# Caenorhabditis elegans Splicing factor 3B subunit 6-like protein (sftb-6)

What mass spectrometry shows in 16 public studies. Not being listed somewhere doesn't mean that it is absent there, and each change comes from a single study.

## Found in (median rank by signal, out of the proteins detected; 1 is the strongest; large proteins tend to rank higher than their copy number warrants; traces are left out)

* gonad	rank 1300 of 2500 (1 study)
* L4 larva	rank 2500 of 6000 (1 study)
* whole organism	rank 2200 of 4500 (4 studies, 2000 to 2300)
* whole body	rank 2400 of 5200 (5 studies, 890 to 3100)
* whole animal	rank 2400 of 5000 (3 studies, 1800 to 3200)
* larva	rank 2000 of 3300 (1 study)
* young adult	rank 2600 of 4900 (1 study)
* dauer larva	rank 2100 of 3100 (1 study)

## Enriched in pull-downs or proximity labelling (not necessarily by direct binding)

* GFP-CMTR-1 pull-down vs control beads [anti-GFP nanobody pull-downs from embryo extracts of C. elegans expressing GFP-3xFLAG-CMTR-1]: quantified only in GFP-CMTR-1 IP (n=4)
* UV-crosslinked vs non-crosslinked oligo(dT) capture, wild type [oligo(dT) pull-downs from young adult wild-type Caenorhabditis elegans worms]: 8.9× (n=2)

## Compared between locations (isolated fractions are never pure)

* gonad vs intestine, single-worm tissue [Caenorhabditis elegans]: 13× higher (n=6)
* gonad vs intestine, tissue pooled from five worms [Caenorhabditis elegans]: 3.5× higher (n=4)
* gonad vs intestine [Caenorhabditis elegans]: 4.8× higher (n=3)